**obg (GTPase Obg) in Bordetella pertussis [Q7VZX6]**

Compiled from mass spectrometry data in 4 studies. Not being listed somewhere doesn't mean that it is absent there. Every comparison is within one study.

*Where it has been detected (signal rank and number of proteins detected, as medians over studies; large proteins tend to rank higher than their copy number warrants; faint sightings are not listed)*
  cultured cells  no. 600 of 1500 (3 studies, 540 to 1100)

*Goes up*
  hfq deletion vs wild type, both in iron-replete medium — Bordetella pertussis Tohama I cultured in Steiner-Scholte medium — 1.9-fold (n=4)
  iron-depleted vs iron-replete medium, wild type — Bordetella pertussis Tohama I cultured in Steiner-Scholte medium — 2.7-fold (n=4)
  iron-depleted vs iron-replete medium, hfq mutant — Bordetella pertussis Tohama I cultured in Steiner-Scholte medium — 1.8-fold (n=4)

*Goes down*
  50 mM MgSO4 modulating conditions vs non-modulating conditions, in wild type — Bordetella pertussis Tohama I cells grown in Stainer-Scholte medium — 1.7-fold (n=5)